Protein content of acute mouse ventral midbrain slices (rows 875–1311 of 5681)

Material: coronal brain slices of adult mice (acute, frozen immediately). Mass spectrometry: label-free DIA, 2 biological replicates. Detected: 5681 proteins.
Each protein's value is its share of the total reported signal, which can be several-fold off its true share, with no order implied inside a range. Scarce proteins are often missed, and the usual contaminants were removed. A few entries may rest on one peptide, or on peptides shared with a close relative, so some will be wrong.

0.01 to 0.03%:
Aars1 – Alanine--tRNA ligase, cytoplasmic [Q8BGQ7]
Abhd10 – Palmitoyl-protein thioesterase ABHD10, mitochondrial [Q6PE15]
Abhd12 – Lysophosphatidylserine lipase ABHD12 [Q99LR1]
Abi1 – Abl interactor 1 [Q8CBW3]
Acadm – Medium-chain specific acyl-CoA dehydrogenase, mitochondrial [P45952]
Acly – ATP-citrate synthase [Q91V92]
Acsf2 – Medium-chain acyl-CoA ligase ACSF2, mitochondrial [Q8VCW8]
Actn4 – Alpha-actinin-4 [P57780]
Actr1b – Beta-centractin [Q8R5C5]
Adam23 – Disintegrin and metalloproteinase domain-containing protein 23 [Q9R1V7]
Adcy5 – Adenylate cyclase type 5 [P84309]
Adcy9 – Adenylate cyclase type 9 [P51830]
Ado – 2-aminoethanethiol dioxygenase [Q6PDY2]
Adss2 – Adenylosuccinate synthetase isozyme 2 [P46664]
Afg3l2 – Mitochondrial inner membrane m-AAA protease component AFG3L2 [Q8JZQ2]
Agpat1 – 1-acyl-sn-glycerol-3-phosphate acyltransferase alpha [O35083]
Ahcyl2 – Putative adenosylhomocysteinase 3 [Q68FL4]
Aifm1 – Apoptosis-inducing factor 1, mitochondrial [Q9Z0X1]
Ak2 – Adenylate kinase 2, mitochondrial [Q9WTP6]
Ak4 – Adenylate kinase 4, mitochondrial [Q9WUR9]
Aldh1l1 – Cytosolic 10-formyltetrahydrofolate dehydrogenase [Q8R0Y6]
Aldh4a1 – Delta-1-pyrroline-5-carboxylate dehydrogenase, mitochondrial [Q8CHT0]
Aldh7a1 – Alpha-aminoadipic semialdehyde dehydrogenase [Q9DBF1]
Aldh9a1 – 4-trimethylaminobutyraldehyde dehydrogenase [Q9JLJ2]
Ampd2 – AMP deaminase 2 [Q9DBT5]
Anks1a – Ankyrin repeat and SAM domain-containing protein 1A [P59672]
Anln – Anillin [Q8K298]
Aoc3 – Amine oxidase [copper-containing] 3 [O70423]
Ap1g1 – AP-1 complex subunit gamma-1 [P22892]
Ap3b2 – AP-3 complex subunit beta-2 [Q9JME5]
Ap3d1 – AP-3 complex subunit delta-1 [O54774]
App – Amyloid-beta precursor protein [P12023]
Arf5 – ADP-ribosylation factor 5 [P84084]
Arhgap1 – Rho GTPase-activating protein 1 [Q5FWK3]
Arl3 – ADP-ribosylation factor-like protein 3 [Q9WUL7]
Arl6ip5 – PRA1 family protein 3 [Q8R5J9]
Armc1 – Armadillo repeat-containing protein 1 [Q9D7A8]
Arpc2 – Actin-related protein 2/3 complex subunit 2 [Q9CVB6]
Arpc5 – Actin-related protein 2/3 complex subunit 5 [Q9CPW4]
Arpp19 – cAMP-regulated phosphoprotein 19 [P56212]
Atad1 – Outer mitochondrial transmembrane helix translocase [Q9D5T0]
Atic – Bifunctional purine biosynthesis protein ATIC [Q9CWJ9]
Atox1 – Copper transport protein ATOX1 [O08997]
Atp6ap1 – V-type proton ATPase subunit S1 [Q9R1Q9]
Atp6v1g1 – V-type proton ATPase subunit G 1 [Q9CR51]
Baiap2 – BAR/IMD domain-containing adapter protein 2 [Q8BKX1]
Blvra – Biliverdin reductase A [Q9CY64]
Bphl – Serine hydrolase BPHL [Q8R164]
Brk1 – Protein BRICK1 [Q91VR8]
Bsn – Protein bassoon [O88737]
Cacna2d2 – Voltage-dependent calcium channel subunit alpha-2/delta-2 [Q6PHS9]
Cacna2d3 – Voltage-dependent calcium channel subunit alpha-2/delta-3 [Q9Z1L5]
Cacybp – Calcyclin-binding protein [Q9CXW3]
Camk2d – Calcium/calmodulin-dependent protein kinase type II subunit delta [Q6PHZ2]
Camkv – CaM kinase-like vesicle-associated protein [Q3UHL1]
Capza1 – F-actin-capping protein subunit alpha-1 [P47753]
Carhsp1 – Calcium-regulated heat stable protein 1 [Q9CR86]
Caskin1 – Caskin-1 [Q6P9K8]
Cdc37 – Hsp90 co-chaperone Cdc37 [Q61081]
Cdh13 – Cadherin-13 [Q9WTR5]
Cdk5 – Cyclin-dependent kinase 5 [P49615]
Cds2 – Phosphatidate cytidylyltransferase 2 [Q99L43]
Chmp4b – Charged multivesicular body protein 4b [Q9D8B3]
Clasp2 – CLIP-associating protein 2 [Q8BRT1]
Clpp – ATP-dependent Clp protease proteolytic subunit, mitochondrial [O88696]
Clu – Clusterin [Q06890]
Cmtm5 – CKLF-like MARVEL transmembrane domain-containing protein 5 [Q9D6G9]
Cnr1 – Cannabinoid receptor 1 [P20272]
Col1a2 – Collagen alpha-2(I) chain [Q01149]
Col2a1 – Collagen alpha-1(II) chain [P28481]
Col4a2 – Collagen alpha-2(IV) chain [P08122]
Cops2 – COP9 signalosome complex subunit 2 [P61202]
Cops4 – COP9 signalosome complex subunit 4 [O88544]
Cops5 – COP9 signalosome complex subunit 5 [O35864]
Cops6 – COP9 signalosome complex subunit 6 [O88545]
Cops8 – COP9 signalosome complex subunit 8 [Q8VBV7]
Cpne5 – Copine-5 [Q8JZW4]
Cpne6 – Copine-6 [Q9Z140]
Crip1 – Cysteine-rich protein 1 [P63254]
Cse1l – Exportin-2 [Q9ERK4]
Csnk2a1 – Casein kinase II subunit alpha [Q60737]
Cst3 – Cystatin-C [P21460]
Cstb – Cystatin-B [Q62426]
Ctnna1 – Catenin alpha-1 [P26231]
Ctnna2 – Catenin alpha-2 [Q61301]
Ctnnb1 – Catenin beta-1 [Q02248]
Cyfip1 – Cytoplasmic FMR1-interacting protein 1 [Q7TMB8]
Cygb – Cytoglobin [Q9CX80]
Cyria – CYFIP-related Rac1 interactor A [Q8BHZ0]
Dars1 – Aspartate--tRNA ligase, cytoplasmic [Q922B2]
Dbn1 – Drebrin [Q9QXS6]
Dbnl – Drebrin-like protein [Q62418]
Dclk1 – Serine/threonine-protein kinase DCLK1 [Q9JLM8]
Ddb1 – DNA damage-binding protein 1 [Q3U1J4]
Ddx1 – ATP-dependent RNA helicase DDX1 [Q91VR5]
Ddx39b – Spliceosome RNA helicase Ddx39b [Q9Z1N5]
Ddx3x – ATP-dependent RNA helicase DDX3X [Q62167]
Decr1 – 2,4-dienoyl-CoA reductase [(3E)-enoyl-CoA-producing], mitochondrial [Q9CQ62]
Dek – Protein DEK [Q7TNV0]
Dlg1 – Disks large homolog 1 [Q811D0]
Dlg2 – Disks large homolog 2 [Q91XM9]
Dlg4 – Disks large homolog 4 [Q62108]
Dmxl2 – DmX-like protein 2 [Q8BPN8]
Dnaja1 – DnaJ homolog subfamily A member 1 [P63037]
Dnajb2 – DnaJ homolog subfamily B member 2 [Q9QYI5]
Dpp6 – A-type potassium channel modulatory protein DPP6 [Q9Z218]
Dtd1 – D-aminoacyl-tRNA deacylase 1 [Q9DD18]
Dusp3 – Dual specificity protein phosphatase 3 [Q9D7X3]
Dync1i2 – Cytoplasmic dynein 1 intermediate chain 2 [O88487]
Eci1 – Enoyl-CoA delta isomerase 1, mitochondrial [P42125]
Eef1a1 – Elongation factor 1-alpha 1 [P62630]
Ehbp1l1 – EH domain-binding protein 1-like protein 1 [Q99MS7]
Eif3j1 – Eukaryotic translation initiation factor 3 subunit J-A [Q3UGC7]
Eif5a – Eukaryotic translation initiation factor 5A-1 [P63242]
Eml2 – Echinoderm microtubule-associated protein-like 2 [Q7TNG5]
Ensa – Alpha-endosulfine [P60840]
Eps15l1 – Epidermal growth factor receptor substrate 15-like 1 [Q60902]
Erlin2 – Erlin-2 [Q8BFZ9]
Ethe1 – Persulfide dioxygenase ETHE1, mitochondrial [Q9DCM0]
Fah – Fumarylacetoacetase [P35505]
Fahd2a – Oxaloacetate tautomerase Fahd2a, mitochondrial [Q3TC72]
Faim2 – Protein lifeguard 2 [Q8K097]
Fam162a – Protein FAM162A [Q9D6U8]
Fgf12 – Fibroblast growth factor 12 [P61329]
Fis1 – Mitochondrial fission 1 protein [Q9CQ92]
Fkbp3 – Peptidyl-prolyl cis-trans isomerase FKBP3 [Q62446]
Fkbp4 – Peptidyl-prolyl cis-trans isomerase FKBP4 [P30416]
Flna – Filamin-A [Q8BTM8]
Flot1 – Flotillin-1 [O08917]
Ftl1 – Ferritin light chain 1 [P29391]
Fxyd1 – Phospholemman [Q9Z239]
G6pdx – Glucose-6-phosphate 1-dehydrogenase X [Q00612]
Ganab – Neutral alpha-glucosidase AB [Q8BHN3]
Gars1 – Glycine--tRNA ligase [Q9CZD3]
Gcsh – Glycine cleavage system H protein, mitochondrial [Q91WK5]
Gdap1l1 – Ganglioside-induced differentiation-associated protein 1-like 1 [Q8VE33]
Ggt7 – Glutathione hydrolase 7 [Q99JP7]
Git1 – ARF GTPase-activating protein GIT1 [Q68FF6]
Gk – Glycerol kinase [Q64516]
Gmps – GMP synthase [glutamine-hydrolyzing] [Q3THK7]
Gna13 – Guanine nucleotide-binding protein subunit alpha-13 [P27601]
Gnaz – Guanine nucleotide-binding protein G(z) subunit alpha [O70443]
Gnb4 – Guanine nucleotide-binding protein subunit beta-4 [P29387]
Gng5 – Guanine nucleotide-binding protein G(I)/G(S)/G(O) subunit gamma-5 [Q80SZ7]
Gng8 – Guanine nucleotide-binding protein G(I)/G(S)/G(O) subunit gamma-8 [P63078]
Gpr37 – Prosaposin receptor GPR37 [Q9QY42]
Gpr37l1 – G-protein coupled receptor 37-like 1 [Q99JG2]
Gpx4 – Phospholipid hydroperoxide glutathione peroxidase GPX4 [O70325]
Grb2 – Growth factor receptor-bound protein 2 [Q60631]
Gsk3b – Glycogen synthase kinase-3 beta [Q9WV60]
Gsn – Gelsolin [P13020]
Gsr – Glutathione reductase, mitochondrial [P47791]
H2az2/H2az1 – Histone H2A.V [Q3THW5]
Hagh – Hydroxyacylglutathione hydrolase, mitochondrial [Q99KB8]
Hapln4 – Hyaluronan and proteoglycan link protein 4 [Q80WM4]
Hars1 – Histidine--tRNA ligase, cytoplasmic [Q61035]
Hbb-b1 – Hemoglobin subunit beta-1 [P02088]
Hcn2 – Potassium/sodium hyperpolarization-activated cyclic nucleotide-gated channel 2 [O88703]
Hdgf – Hepatoma-derived growth factor [P51859]
Hdhd2 – Haloacid dehalogenase-like hydrolase domain-containing protein 2 [Q3UGR5]
Hgs – Hepatocyte growth factor-regulated tyrosine kinase substrate [Q99LI8]
Hibch – 3-hydroxyisobutyryl-CoA hydrolase, mitochondrial [Q8QZS1]
Hint2 – Adenosine 5'-monophosphoramidase HINT2 [Q9D0S9]
Hk2 – Hexokinase-2 [O08528]
Hmox2 – Heme oxygenase 2 [O70252]
Hnrnpab – Heterogeneous nuclear ribonucleoprotein A/B [Q99020]
Hnrnpdl – Heterogeneous nuclear ribonucleoprotein D-like [Q9Z130]
Hnrnpm – Heterogeneous nuclear ribonucleoprotein M [Q9D0E1]
Hsbp1 – Heat shock factor-binding protein 1 [Q9CQZ1]
Hsph1 – Heat shock protein 105 kDa [Q61699]
Idh1 – Isocitrate dehydrogenase [NADP] cytoplasmic [O88844]
Impact – Protein IMPACT [O55091]
Ipo5 – Importin-5 [Q8BKC5]
Iqsec1 – IQ motif and SEC7 domain-containing protein 1 [Q8R0S2]
Iqsec2 – IQ motif and SEC7 domain-containing protein 2 [Q5DU25]
Iscu – Iron-sulfur cluster assembly enzyme ISCU [Q9D7P6]
Isyna1 – Inositol-3-phosphate synthase 1 [Q9JHU9]
Itpa – Inosine triphosphate pyrophosphatase [Q9D892]
Jam3 – Junctional adhesion molecule C [Q9D8B7]
Kctd12 – BTB/POZ domain-containing protein KCTD12 [Q6WVG3]
Kif21a – Kinesin-like protein KIF21A [Q9QXL2]
Kif5c – Kinesin heavy chain isoform 5C [P28738]
Klc2 – Kinesin light chain 2 [O88448]
Lamp5 – Lysosome-associated membrane glycoprotein 5 [Q9D387]
Lancl1 – Glutathione S-transferase LANCL1 [O89112]
Lancl2 – LanC-like protein 2 [Q9JJK2]
Llgl1 – Lethal(2) giant larvae protein homolog 1 [Q80Y17]
Lmnb1 – Lamin-B1 [P14733]
Lmnb2 – Lamin-B2 [P21619]
Lonp1 – Lon protease homolog, mitochondrial [Q8CGK3]
Lta4h – Leukotriene A-4 hydrolase [P24527]
Lxn – Latexin [P70202]
Lypla2 – Acyl-protein thioesterase 2 [Q9WTL7]
M6pr – Cation-dependent mannose-6-phosphate receptor [P24668]
Macf1 – Microtubule-actin cross-linking factor 1, isoforms 1/2/3/4 [Q9QXZ0]
Maob – Amine oxidase [flavin-containing] B [Q8BW75]
Map2k4 – Dual specificity mitogen-activated protein kinase kinase 4 [P47809]
Map7d2 – MAP7 domain-containing protein 2 [A2AG50]
Mapre1 – Microtubule-associated protein RP/EB family member 1 [Q61166]
Mat2a – S-adenosylmethionine synthase isoform type-2 [Q3THS6]
Matr3 – Matrin-3 [Q8K310]
Me1 – NADP-dependent malic enzyme [P06801]
Mff – Mitochondrial fission factor [Q6PCP5]
Mien1 – Migration and invasion enhancer 1 [Q9CQ86]
Mocs3 – Adenylyltransferase and sulfurtransferase MOCS3 [A2BDX3]
Mpc2 – Mitochondrial pyruvate carrier 2 [Q9D023]
Mpi – Mannose-6-phosphate isomerase [Q924M7]
Mpp2 – MAGUK p55 subfamily member 2 [Q9WV34]
Mrpl13 – Large ribosomal subunit protein uL13m [Q9D1P0]
Mt2 – Metallothionein-2 [P02798]
Mtcl3 – Microtubule cross-linking factor 3 [Q6NZL0]
Mtco1 – Cytochrome c oxidase subunit 1 [P00397]
Mthfd1 – C-1-tetrahydrofolate synthase, cytoplasmic [Q922D8]
Myadm – Myeloid-associated differentiation marker [O35682]
Myef2 – Myelin expression factor 2 [Q8C854]
Myo1d – Unconventional myosin-Id [Q5SYD0]
Naca – Nascent polypeptide-associated complex subunit alpha, muscle-specific form [P70670]
Nap1l1 – Nucleosome assembly protein 1-like 1 [P28656]
Nars1 – Asparagine--tRNA ligase, cytoplasmic [Q8BP47]
Naxd – ATP-dependent (S)-NAD(P)H-hydrate dehydratase [Q9CZ42]
Ncam2 – Neural cell adhesion molecule 2 [O35136]
Nceh1 – Neutral cholesterol ester hydrolase 1 [Q8BLF1]
Nckap1 – Nck-associated protein 1 [P28660]
Ncl – Nucleolin [P09405]
Ncs1 – Neuronal calcium sensor 1 [Q8BNY6]
Ndrg3 – Protein NDRG3 [Q9QYF9]
Ndrg4 – Protein NDRG4 [Q8BTG7]
Ndufaf2 – NADH dehydrogenase [ubiquinone] 1 alpha subcomplex assembly factor 2 [Q59J78]
Necab2 – N-terminal EF-hand calcium-binding protein 2 [Q91ZP9]
Nf1 – Neurofibromin [Q04690]
Nfu1 – NFU1 iron-sulfur cluster scaffold homolog, mitochondrial [Q9QZ23]
Nherf1 – Na(+)/H(+) exchange regulatory cofactor NHE-RF1 [P70441]
Nif3l1 – NIF3-like protein 1 [Q9EQ80]
Nmral1 – NmrA-like family domain-containing protein 1 [Q8K2T1]
Nomo1 – BOS complex subunit NOMO1 [Q6GQT9]
Nos1 – Nitric oxide synthase 1 [Q9Z0J4]
Npr1 – Atrial natriuretic peptide receptor 1 [P18293]
Nras – GTPase NRas [P08556]
Nrcam – Neuronal cell adhesion molecule [Q810U4]
Nrxn1 – Neurexin-1-beta [P0DI97]
Nudt10/Nudt11 – Diphosphoinositol polyphosphate phosphohydrolase 3-alpha [P0C027]
Nudt3 – Diphosphoinositol polyphosphate phosphohydrolase 1 [Q9JI46]
Numbl – Numb-like protein [O08919]
Nutf2 – Nuclear transport factor 2 [P61971]
Oat – Ornithine aminotransferase, mitochondrial [P29758]
Ola1 – Obg-like ATPase 1 [Q9CZ30]
Pabpc1 – Polyadenylate-binding protein 1 [P29341]
Pafah1b3 – Platelet-activating factor acetylhydrolase IB subunit alpha1 [Q61205]
Pak2 – Serine/threonine-protein kinase PAK 2 [Q8CIN4]
Pakap – PALM2-AKAP2 fusion protein [O54931]
Pals2 – Protein PALS2 [Q9JLB0]
Pcca – Propionyl-CoA carboxylase alpha chain, mitochondrial [Q91ZA3]
Pccb – Propionyl-CoA carboxylase beta chain, mitochondrial [Q99MN9]
Pck2 – Phosphoenolpyruvate carboxykinase [GTP], mitochondrial [Q8BH04]
Pdap1 – 28 kDa heat- and acid-stable phosphoprotein [Q3UHX2]
Pdcd4 – Programmed cell death protein 4 [Q61823]
Pdcd5 – Programmed cell death protein 5 [P56812]
Pdcd6 – Programmed cell death protein 6 [P12815]
Pdcd6ip – Programmed cell death 6-interacting protein [Q9WU78]
Pdia6 – Protein disulfide-isomerase A6 [Q922R8]
Pex5l – PEX5-related protein [Q8C437]
Pfdn2 – Prefoldin subunit 2 [O70591]
Pgls – 6-phosphogluconolactonase [Q9CQ60]
Pgm2l1 – Glucose 1,6-bisphosphate synthase [Q8CAA7]
Phactr1 – Phosphatase and actin regulator 1 [Q2M3X8]
Phf20l1 – PHD finger protein 20-like protein 1 [Q8CCJ9]
Phpt1 – 14 kDa phosphohistidine phosphatase [Q9DAK9]
Pi4ka – Phosphatidylinositol 4-kinase alpha [E9Q3L2]
Pip4k2a – Phosphatidylinositol 5-phosphate 4-kinase type-2 alpha [O70172]
Plcb1 – 1-phosphatidylinositol 4,5-bisphosphate phosphodiesterase beta-1 [Q9Z1B3]
Plcl1 – Inactive phospholipase C-like protein 1 [Q3USB7]
Pld3 – 5'-3' exonuclease PLD3 [O35405]
Plpbp – Pyridoxal phosphate homeostasis protein [Q9Z2Y8]
Pls3 – Plastin-3 [Q99K51]
Pnpo – Pyridoxine-5'-phosphate oxidase [Q91XF0]
Por – NADPH--cytochrome P450 reductase [P37039]
Ppa2 – Inorganic pyrophosphatase 2, mitochondrial [Q91VM9]
Ppfia3 – Liprin-alpha-3 [P60469]
Ppib – Peptidyl-prolyl cis-trans isomerase B [P24369]
Ppm1a – Protein phosphatase 1A [P49443]
Ppme1 – Protein phosphatase methylesterase 1 [Q8BVQ5]
Ppp1ca – Serine/threonine-protein phosphatase PP1-alpha catalytic subunit [P62137]
Ppp1cc – Serine/threonine-protein phosphatase PP1-gamma catalytic subunit [P63087]
Ppp1r14a – Protein phosphatase 1 regulatory subunit 14A [Q91VC7]
Ppp1r2 – Protein phosphatase inhibitor 2 [Q9DCL8]
Ppp2r5e – Serine/threonine-protein phosphatase 2A 56 kDa regulatory subunit epsilon isoform [Q61151]
Ppp5c – Serine/threonine-protein phosphatase 5 [Q60676]
Prkar1a – cAMP-dependent protein kinase type I-alpha regulatory subunit [Q9DBC7]
Prkar2a – cAMP-dependent protein kinase type II-alpha regulatory subunit [P12368]
Prkar2b – cAMP-dependent protein kinase type II-beta regulatory subunit [P31324]
Prkca – Protein kinase C alpha type [P20444]
Prkcg – Protein kinase C gamma type [P63318]
Psma2 – Proteasome subunit alpha type-2 [P49722]
Psmb2 – Proteasome subunit beta type-2 [Q9R1P3]
Psmb3 – Proteasome subunit beta type-3 [Q9R1P1]
Psmb4 – Proteasome subunit beta type-4 [P99026]
Psmc1 – 26S proteasome regulatory subunit 4 [P62192]
Psmc2 – 26S proteasome regulatory subunit 7 [P46471]
Psmc3 – 26S proteasome regulatory subunit 6A [O88685]
Psmc4 – 26S proteasome regulatory subunit 6B [P54775]
Psmd11 – 26S proteasome non-ATPase regulatory subunit 11 [Q8BG32]
Psmd13 – 26S proteasome non-ATPase regulatory subunit 13 [Q9WVJ2]
Psmd14 – 26S proteasome non-ATPase regulatory subunit 14 [O35593]
Psmd3 – 26S proteasome non-ATPase regulatory subunit 3 [P14685]
Psmd5 – 26S proteasome non-ATPase regulatory subunit 5 [Q8BJY1]
Pspc1 – Paraspeckle component 1 [Q8R326]
Ptpn11 – Tyrosine-protein phosphatase non-receptor type 11 [P35235]
Ptpn5 – Tyrosine-protein phosphatase non-receptor type 5 [P54830]
Ptprd – Receptor-type tyrosine-protein phosphatase delta [Q64487]
Ptprn2 – Receptor-type tyrosine-protein phosphatase N2 [P80560]
Pygl – Glycogen phosphorylase, liver form [Q9ET01]
Rab18 – Ras-related protein Rab-18 [P35293]
Rab21 – Ras-related protein Rab-21 [P35282]
Rab5b – Ras-related protein Rab-5B [P61021]
Rack1 – Small ribosomal subunit protein RACK1 [P68040]
Rad23b – UV excision repair protein RAD23 homolog B [P54728]
Rap1gap – Rap1 GTPase-activating protein 1 [A2ALS5]
Rap1gap2 – Rap1 GTPase-activating protein 2 [Q5SVL6]
Rap2a – Ras-related protein Rap-2a [Q80ZJ1]
Rap2b – Ras-related protein Rap-2b [P61226]
Rap2c – Ras-related protein Rap-2c [Q8BU31]
Rbbp9 – Serine hydrolase RBBP9 [O88851]
Rcn2 – Reticulocalbin-2 [Q8BP92]
Rgs6 – Regulator of G-protein signaling 6 [Q9Z2H2]
Rhot1 – Mitochondrial Rho GTPase 1 [Q8BG51]
Rnh1 – Ribonuclease inhibitor [Q91VI7]
Rnpep – Aminopeptidase B [Q8VCT3]
Rph3a – Rabphilin-3A [P47708]
Rpl10a – Large ribosomal subunit protein uL1 [P53026]
Rpl12 – Large ribosomal subunit protein uL11 [P35979]
Rpl13a – Large ribosomal subunit protein uL13 [P19253]
Rpl15 – Large ribosomal subunit protein eL15 [Q9CZM2]
Rpl18 – Large ribosomal subunit protein eL18 [P35980]
Rpl22 – Large ribosomal subunit protein eL22 [P67984]
Rpl26 – Large ribosomal subunit protein uL24 [P61255]
Rpl27a – Large ribosomal subunit protein uL15 [P14115]
Rpl3 – Large ribosomal subunit protein uL3 [P27659]
Rpl30 – Large ribosomal subunit protein eL30 [P62889]
Rpl31 – Large ribosomal subunit protein eL31 [P62900]
Rpl34 – Large ribosomal subunit protein eL34 [Q9D1R9]
Rpl36 – Large ribosomal subunit protein eL36 [P47964]
Rpl38 – Large ribosomal subunit protein eL38 [Q9JJI8]
Rpl4 – Large ribosomal subunit protein uL4 [Q9D8E6]
Rpl5 – Large ribosomal subunit protein uL18 [P47962]
Rpl8 – Large ribosomal subunit protein uL2 [P62918]
Rpl9 – Large ribosomal subunit protein uL6 [P51410]
Rpn1 – Dolichyl-diphosphooligosaccharide--protein glycosyltransferase subunit 1 [Q91YQ5]
Rps12 – Small ribosomal subunit protein eS12 [P63323]
Rps13 – Small ribosomal subunit protein uS15 [P62301]
Rps15a – Small ribosomal subunit protein uS8 [P62245]
Rps16 – Small ribosomal subunit protein uS9 [P14131]
Rps17 – Small ribosomal subunit protein eS17 [P63276]
Rps18 – Small ribosomal subunit protein uS13 [P62270]
Rps2 – Small ribosomal subunit protein uS5 [P25444]
Rps20 – Small ribosomal subunit protein uS10 [P60867]
Rps25 – Small ribosomal subunit protein eS25 [P62852]
Rps28 – Small ribosomal subunit protein eS28 [P62858]
Rps8 – Small ribosomal subunit protein eS8 [P62242]
S100a1 – Protein S100-A1 [P56565]
S100a13 – Protein S100-A13 [P97352]
Sacm1l – Phosphatidylinositol-3-phosphatase SAC1 [Q9EP69]
Scg5 – Neuroendocrine protein 7B2 [P12961]
Scn2b – Sodium channel regulatory subunit beta-2 [Q56A07]
Scn4b – Sodium channel regulatory subunit beta-4 [Q7M729]
Scp2 – Sterol carrier protein 2 [P32020]
Sdhc – Succinate dehydrogenase cytochrome b560 subunit, mitochondrial [Q9CZB0]
Sdhd – Succinate dehydrogenase [ubiquinone] cytochrome b small subunit, mitochondrial [Q9CXV1]
Septin2 – Septin-2 [P42208]
Septin4 – Septin-4 [P28661]
Serpinb6 – Serpin B6 [Q60854]
Setd7 – Histone-lysine N-methyltransferase SETD7 [Q8VHL1]
Sh3bgrl – Adapter Sh3bgrl [Q9JJU8]
Sh3bgrl2 – SH3 domain-binding glutamic acid-rich-like protein 2 [Q8BG73]
Sik3 – Serine/threonine-protein kinase SIK3 [Q6P4S6]
Slc38a3 – Sodium-coupled neutral amino acid transporter 3 [Q9DCP2]
Slc6a17 – Sodium-dependent neutral amino acid transporter SLC6A17 [Q8BJI1]
Slc8a1 – Sodium/calcium exchanger 1 [P70414]
Slc9a1 – Sodium/hydrogen exchanger 1 [Q61165]
Smap1 – Stromal membrane-associated protein 1 [Q91VZ6]
Smap2 – Stromal membrane-associated protein 2 [Q7TN29]
Snx12 – Sorting nexin-12 [O70493]
Snx3 – Sorting nexin-3 [O70492]
Sorbs2 – Sorbin and SH3 domain-containing protein 2 [Q3UTJ2]
Srcin1 – SRC kinase signaling inhibitor 1 [Q9QWI6]
Srm – Spermidine synthase [Q64674]
Strap – Serine-threonine kinase receptor-associated protein [Q9Z1Z2]
Stx1a – Syntaxin-1A [O35526]
Stx7 – Syntaxin-7 [O70439]
Stxbp3 – Syntaxin-binding protein 3 [Q60770]
Sugt1 – Protein SGT1 homolog [Q9CX34]
Sult4a1 – Sulfotransferase 4A1 [P63046]
Sv2c – Synaptic vesicle glycoprotein 2C [Q69ZS6]
Svip – Small VCP/p97-interacting protein [Q3UZP4]
Syn3 – Synapsin-3 [Q8JZP2]
Synpr – Synaptoporin [Q8BGN8]
Sypl1 – Synaptophysin-like protein 1 [O09117]
Tardbp – TAR DNA-binding protein 43 [Q921F2]
Tbc1d24 – TBC1 domain family member 24 [Q3UUG6]
Tbca – Tubulin-specific chaperone A [P48428]
Tbcb – Tubulin-folding cofactor B [Q9D1E6]
Tceal5 – Transcription elongation factor A protein-like 5 [Q8CCT4]
Tf – Serotransferrin [Q921I1]
Them4 – Acyl-coenzyme A thioesterase THEM4 [Q3UUI3]
Timm10 – Mitochondrial import inner membrane translocase subunit Tim10 [P62073]
Tktl1 – Transketolase-like protein 1 [Q99MX0]
Tlnrd1 – Talin rod domain-containing protein 1 [Q9ERE8]
Tmem127 – Transmembrane protein 127 [Q8BGP5]
Tmod1 – Tropomodulin-1 [P49813]
Tmx2 – Thioredoxin-related transmembrane protein 2 [Q9D710]
Tollip – Toll-interacting protein [Q9QZ06]
Tomm20 – Mitochondrial import receptor subunit TOM20 homolog [Q9DCC8]
Tomm22 – Mitochondrial import receptor subunit TOM22 homolog [Q9CPQ3]
Tomm40 – Mitochondrial import receptor subunit TOM40 homolog [Q9QYA2]
Tpm4 – Tropomyosin alpha-4 chain [Q6IRU2]
Tpp2 – Tripeptidyl-peptidase 2 [Q64514]
Tprg1l – Tumor protein p63-regulated gene 1-like protein [Q9DBS2]
Trappc3 – Trafficking protein particle complex subunit 3 [O55013]
Trim2 – Tripartite motif-containing protein 2 [Q9ESN6]
Tspan7 – Tetraspanin-7 [Q62283]
Tsr2 – Pre-rRNA-processing protein TSR2 homolog [Q8C8T8]
Txn2 – Thioredoxin, mitochondrial [P97493]
Txndc17 – Thioredoxin domain-containing protein 17 [Q9CQM5]
Txnrd1 – Thioredoxin reductase 1, cytoplasmic [Q9JMH6]
Ube2d2/Ube2d3 – Ubiquitin-conjugating enzyme E2 D2 [P62838]
Ube2k – Ubiquitin-conjugating enzyme E2 K [P61087]
Uchl3 – Ubiquitin carboxyl-terminal hydrolase isozyme L3 [Q9JKB1]
Ufc1 – Ubiquitin-fold modifier-conjugating enzyme 1 [Q9CR09]
Ufm1 – Ubiquitin-fold modifier 1 [P61961]
Usp14 – Ubiquitin carboxyl-terminal hydrolase 14 [Q9JMA1]
Vcl – Vinculin [Q64727]
Vma12 – Vacuolar ATPase assembly protein VMA12 [Q5SYH2]
Wars1 – Tryptophan--tRNA ligase, cytoplasmic [P32921]
Wdr37 – WD repeat-containing protein 37 [Q8CBE3]
Wdr7 – WD repeat-containing protein 7 [Q920I9]
Yars1 – Tyrosine--tRNA ligase, cytoplasmic [Q91WQ3]
Ykt6 – Synaptobrevin homolog YKT6 [Q9CQW1]
Zc2hc1a – Zinc finger C2HC domain-containing protein 1A [Q8BJH1]